Mus musculus Tubulin gamma-1 chain (Tubg1)

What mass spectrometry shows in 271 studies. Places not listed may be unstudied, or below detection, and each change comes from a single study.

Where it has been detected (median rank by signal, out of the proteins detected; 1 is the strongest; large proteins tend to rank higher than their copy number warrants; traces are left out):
* reticulocytes	rank 470 of 2000 (1 study)
* hepatoma cells	rank 1100 of 8600 (1 study)
* inhibitory forebrain neurons	rank 750 of 3800 (1 study)
* muscle stem cells	rank 1000 of 5900 (2 studies, 430 to 1600)
* full-grown oocytes	rank 880 of 4200 (1 study)
* spermatocytes	rank 1200 of 7000 (1 study)
* pluripotent stem cells	rank 1200 of 7000 (1 study)
* midbrain	rank 1100 of 5100 (1 study)
* mini-oocytes	rank 1200 of 6000 (1 study)
* spermatogonia	rank 1400 of 7300 (1 study)
* testis	rank 1500 of 8400 (3 studies, 69 to 3400)
* MIN6 cells	rank 1600 of 8300 (1 study)
* somites	rank 1500 of 7500 (1 study)
* retinal progenitor cells	rank 1200 of 4700 (1 study)
* anterior presomitic mesoderm	rank 1600 of 7500 (1 study)
* mIMCD3 cells	rank 1300 of 5400 (1 study)
* posterior presomitic mesoderm	rank 1600 of 7400 (1 study)
* T cells	rank 1700 of 7400 (1 study)
* BMA3.1A7 cells	rank 1500 of 5500 (1 study)
* hypothalamus	rank 1600 of 6000 (3 studies, 1500 to 1800)
* Th17 cells	rank 1400 of 4600 (2 studies, 1000 to 1800)
* nucleus pulposus	rank 1400 of 4300 (1 study)
* γδT17 cells	rank 1700 of 6100 (1 study)
* NIH-3T3 cells	rank 1700 of 5700 (5 studies, 1100 to 3300)
* spleen	rank 2000 of 8100 (7 studies, 960 to 3100)
* pancreatic epithelial cells	rank 1700 of 5400 (1 study)
* C2C12 cells	rank 1800 of 6100 (2 studies, 1600 to 2000)
* CLU177 cells	rank 1500 of 4100 (1 study)
* CD8+ T cells	rank 1900 of 6700 (7 studies, 890 to 3500)
* ovary	rank 1900 of 6900 (2 studies, 1600 to 2200)
* blood progenitor cells	rank 2100 of 8300 (1 study)
* fibroblasts	rank 2100 of 7900 (1 study)
* J774A.1 cells	rank 1800 of 5900 (1 study)
* RAW264.7 cells	rank 1700 of 5300 (3 studies, 1400 to 2400)
* embryonic stem cells	rank 1800 of 5400 (12 studies, middle half 1600 to 2100)
* embryonic fibroblasts	rank 2000 of 6400 (15 studies, middle half 1700 to 2300)
* GT1-7 cells	rank 1500 of 3700 (1 study)
* thymus	rank 2200 of 7900 (2 studies, 2200 to 2300)
* AML12 cells	rank 1900 of 5800 (2 studies, 1900 to 2000)
* embryo head	rank 2200 of 7400 (1 study)
* activated B cells	rank 2200 of 7800 (2 studies, 2000 to 2500)
* striatum	rank 1900 of 5400 (4 studies, 1200 to 3500)
* bone marrow	rank 2300 of 7600 (2 studies, 2200 to 2400)
* T-cell blasts	rank 1700 of 4100 (1 study)
* mammary tumor cells	rank 1400 of 2700 (1 study)
* cytotoxic T cells	rank 2100 of 6400 (4 studies, 1900 to 2200)
* glomeruli	rank 2700 of 9700 (1 study)
* Th2 cells	rank 2300 of 7100 (1 study)
* granulosa cells	rank 1500 of 3200 (1 study)
* MEF cells	rank 2000 of 5100 (1 study)
* spleen T cells	rank 1600 of 3300 (1 study)
* BV-2 cells	rank 2200 of 6200 (3 studies, 2100 to 2400)
* olfactory bulb	rank 1500 of 2800 (1 study)
* forebrain excitatory neurons	rank 1900 of 4700 (1 study)
* IMG microglial cells	rank 2500 of 7700 (2 studies, 2400 to 2600)
* immortalized macrophages	rank 2000 of 4900 (1 study)
* brain endothelial cells	rank 2500 of 7200 (1 study)
* nucleus accumbens	rank 2100 of 5400 (1 study)
* neuroblastoma tumor	rank 2700 of 8200 (2 studies, 1800 to 3600)
* bone marrow-derived macrophages	rank 2300 of 6300 (6 studies, 2100 to 3000)
* lineage-negative bone marrow cells	rank 1900 of 4000 (1 study)
* cerebellum	rank 2400 of 6000 (6 studies, 2100 to 3100)
* pancreatic cancer organoids	rank 2200 of 5100 (1 study)
* thalamus	rank 2900 of 8800 (1 study)
* pancreatic cancer cells	rank 2600 of 7100 (1 study)
* Ba/F3 cells	rank 1700 of 2900 (1 study)
* skeletal muscle	rank 2500 of 6500 (3 studies, 1700 to 3700)
* bone marrow inflammatory monocytes	rank 2500 of 6700 (1 study)
* mast cells	rank 2600 of 6600 (1 study)
* microglia	rank 2500 of 6300 (7 studies, 2200 to 3600)
* thoracic aorta	rank 2800 of 7900 (1 study)
* NSC-34 cells	rank 2600 of 6300 (1 study)
* Hepa 1-6 cells	rank 2600 of 6100 (2 studies, 2500 to 2600)
* Neuro-2a cells	rank 2400 of 5200 (2 studies, 1700 to 3000)
* B16 cells	rank 2500 of 5600 (1 study)
* retina	rank 2500 of 5900 (4 studies, 1900 to 2900)
* CD4+ T cells	rank 2800 of 7400 (3 studies, 2700 to 4700)
* B cells	rank 2700 of 6800 (2 studies, 2100 to 3400)
* round spermatids	rank 2600 of 6100 (2 studies, 2400 to 2900)
* cerebral cortex	rank 2800 of 7000 (5 studies, 2400 to 3400)
* spinal cord macrophages	rank 3100 of 8400 (1 study)
* brain	rank 2600 of 6000 (22 studies, middle half 2300 to 3200)
* gonadal white adipocytes	rank 3000 of 7600 (1 study)
* ML-1 cells	rank 2800 of 7000 (1 study)
* Pfa1 embryonic fibroblasts	rank 1800 of 2800 (1 study)
* blood myeloid cells	rank 2700 of 6000 (1 study)
* heart	rank 2700 of 6200 (4 studies, 1500 to 3400)
* lymph node T cells	rank 2900 of 7000 (1 study)
* gonadal adipose tissue	rank 2800 of 6400 (1 study)
* dentate gyrus	rank 2500 of 4700 (1 study)
* hippocampus	rank 2700 of 5600 (16 studies, middle half 2200 to 3000)
* cortical astrocytes	rank 2900 of 6500 (1 study)
* N9 microglia	rank 2900 of 6300 (1 study)
* lung adenocarcinoma cells	rank 2700 of 5500 (1 study)
* cultured microglia	rank 3100 of 7000 (1 study)
* lung	rank 3300 of 8200 (6 studies, 940 to 4700)
* brainstem	rank 2100 of 3300 (1 study)
* adipose tissue	rank 3000 of 6500 (1 study)
* tenocytes	rank 2900 of 6200 (1 study)
* colon	rank 3500 of 8800 (3 studies, 2800 to 3800)
* intestine	rank 3400 of 7800 (2 studies, 2300 to 4500)
* brown adipose tissue	rank 3000 of 6000 (5 studies, 2600 to 3700)
* visceral adipose tissue	rank 3600 of 8700 (1 study)
* liver	rank 3000 of 5900 (30 studies, middle half 2800 to 3600)
* cancer-associated fibroblasts	rank 2900 of 5500 (1 study)
* right ventricle	rank 2700 of 4800 (2 studies, 2300 to 3200)
* large intestine	rank 3400 of 7300 (1 study)
* subcutaneous adipose tissue	rank 3800 of 8700 (1 study)
* stomach	rank 3600 of 7700 (3 studies, 1300 to 4600)
* LLC cells	rank 3000 of 5500 (1 study)
* dentate gyrus granule cell layer	rank 2500 of 3700 (1 study)
* soleus muscle	rank 3000 of 5100 (2 studies, 2800 to 3100)
* pancreatic islets	rank 3800 of 8400 (3 studies, 2600 to 5400)
* colon epithelial cells	rank 3400 of 6800 (3 studies, 2800 to 4100)
* CGR8 cells	rank 3300 of 6000 (1 study)
* hippocampal neurons	rank 3800 of 8000 (1 study)
* subcutaneous white adipose tissue	rank 3400 of 6100 (3 studies, 3200 to 3400)
* quadriceps muscle	rank 3000 of 4700 (2 studies, 2600 to 3400)
* prefrontal cortex	rank 3300 of 5600 (2 studies, 2800 to 3900)
* podocytes	rank 3800 of 7400 (1 study)
* kidney	rank 3600 of 6400 (10 studies, middle half 2800 to 4000)
* astrocytes	rank 3700 of 6800 (2 studies, 3600 to 3800)
* sciatic nerve	rank 3700 of 6400 (3 studies, 1700 to 4300)
* left ventricle	rank 3200 of 4800 (3 studies, 2100 to 3600)
* heart left ventricle	rank 3400 of 5100 (1 study)
* kidney tubules	rank 3700 of 6100 (2 studies, 3600 to 3900)
* intestinal epithelial cells	rank 4500 of 7300 (1 study)
* pancreas	rank 4600 of 7400 (2 studies, 4200 to 4900)
* cardiac outflow tract	rank 4200 of 6200 (1 study)
* colon epithelium (Mus musculus with Citrobacter rodentium)	rank 4300 of 6300 (1 study)
* primary neurons	rank 5400 of 9200 (1 study)
* kidney glomerulus	rank 5700 of 8800 (1 study)

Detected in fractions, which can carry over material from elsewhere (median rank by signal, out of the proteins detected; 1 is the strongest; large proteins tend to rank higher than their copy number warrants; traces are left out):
* small intestinal epithelial cells, cytosol	rank 850 of 4900 (1 study)
* pluripotent stem cells, chromatin	rank 1100 of 5600 (1 study)
* mesothelial cells, cytosol	rank 920 of 4200 (1 study)
* brain microvessels, microvascular fragments	rank 1800 of 9100 (1 study)
* bone marrow, cytoplasm	rank 1700 of 7300 (1 study)
* cerebral cortex, cytosol	rank 1800 of 8200 (1 study)
* hippocampus, cytosol	rank 1700 of 7800 (1 study)
* C2C12 cells, cytoplasm	rank 1700 of 6900 (1 study)
* cerebral cortex, synaptosomes	rank 2100 of 8100 (1 study)
* hippocampus, synaptosomes	rank 2200 of 8100 (1 study)

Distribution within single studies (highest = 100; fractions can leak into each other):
* brain 100, liver 64, kidney 56
* brain 100, spleen 97, bone marrow 88, lung 66, down to heart 37
* fractions of 4T1 cells: 2800 g pellet 100, small extracellular vesicles 68, large extracellular vesicles 65, blebbisomes 32, down to motile vesicles 4

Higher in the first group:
* DSS colitis day 38 vs healthy — decellularized extracellular matrix of colon from mice — 2.3x (n=5)
* DSS colitis day 80 vs healthy — decellularized extracellular matrix of colon from mice — 2.2x (n=5)
* medium from Atg7 knockout adipocytes vs medium from wild type adipocytes, both on high-fat diet — medium conditioned for 24 h by gonadal white adipose tissue adipocytes from high-fat-diet-fed mice — 1.6x (n=4)
* postnatal day 15 vs day 10 — oocytes isolated from mouse ovaries — 1.8x (n=6)
* Maea conditional knockout (Vav1-Cre) vs wild type — sorted blood reticulocytes of mice — 1.4x (n=2)

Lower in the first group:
* CRM12 C. rodentium-attached cells (6 dpi) vs uninfected — EpCAM+ colonic epithelial cells sorted from distal colon of C57BL/6 mice — 1.3x (n=3)
* 4 weeks vs 1 week of age — kidney of C57BL/6J mice — 1.5x (n=10)
* osmotic stress (sucrose 450 mosm/L, 24 h) vs control medium, both Bpgm knockdown — mouse embryonic fibroblast (MEF) cells — 1.6x (n=5)
* 4F mini-oocytes (day 21) vs in vivo fully grown oocytes — oocyte-like cells (mini-oocytes) induced in culture from mouse embryonic stem cells vs fully grown oocytes collected from ovaries of mice — 1.6x (n=3)
* valinomycin vs vehicle — mouse NIH-3T3 fibroblasts — 1.8x (n=3)

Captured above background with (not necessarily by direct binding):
* PSD95 intrabody-TurboID vs control TurboID, AppNL-G-F mice, 1 month — biotinylated proteins captured from hippocampal CA1 pyramidal neurons of mice — quantified only in APP 1m PSD95 (n=4)
* PSD95-TurboID in stratum oriens vs control TurboID — biotinylated proteins captured from hippocampal CA1 of mice — quantified only in Stratum oriens (n=4)
* PSD95-TurboID in stratum radiatum vs control TurboID — biotinylated proteins captured from hippocampal CA1 of mice — quantified only in Stratum radiatum (n=4)
* RACK2 pull-down vs beads without RACK2, both with 10 uM KIKIC peptide — pull-downs with avidin beads from mouse liver lysate — 2.2x (n=2)
* anti-TBL1XR1 pull-down vs anti-FLAG control pull-down — anti-TBL1XR1 pull-downs from mouse MIN6 insulinoma cells vs anti-FLAG control pull-downs from mouse MIN6 insulinoma cells — 27x (n=4)

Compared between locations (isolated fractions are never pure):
* MoVes vs small EVs — extracellular vesicles from mouse 4T1 breast cancer cells — 15x lower (n=3)
* MoVes vs large EVs — extracellular vesicles from mouse 4T1 breast cancer cells — 18x lower (n=3)
* dorsal spinal cord vs dorsal root ganglia — Mus musculus — 2.7x lower (n=6)
* kidney vs brain — Mus musculus — 1.8x lower (n=2)
* liver vs brain — Mus musculus — 1.6x lower (n=2)
* exosomes vs parental cell lysate — Mus musculus T-cell blasts — 26x lower (n=3)
* TIS vs parental cell lysate — Mus musculus T-cell blasts — 21x lower (n=3)
* exosomes vs parental cell lysate — Mus musculus T-cell blasts — 1.8x higher (n=3)